Title: Saccharomyces cerevisiae MRX5 – MIOREX complex component 5

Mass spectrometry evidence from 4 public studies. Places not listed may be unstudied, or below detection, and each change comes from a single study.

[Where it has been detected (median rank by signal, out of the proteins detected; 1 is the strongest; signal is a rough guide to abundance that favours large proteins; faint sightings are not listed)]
- cultured cells; rank 2700 of 3900 (1 study)

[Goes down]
- mitochondria isolated from Saccharomyces cerevisiae YPH499 cells; Sam37 S194E,S199E,T201E phosphomimetic mutant vs wild type, both at 37 °C: 1.7× (n=4)

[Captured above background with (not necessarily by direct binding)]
- anti-FLAG pull-downs from lysed mitochondria of Saccharomyces cerevisiae; Phb2-FLAG pull-down vs untagged wild-type control, LDS elution: 3× (n=3)

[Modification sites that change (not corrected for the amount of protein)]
- S75 phosphorylation (P47007): Saccharomyces cerevisiae wild-type cells grown in synthetic dextrose complete medium; nitrogen starvation vs exponential growth, wild type: 4× lower (n=6)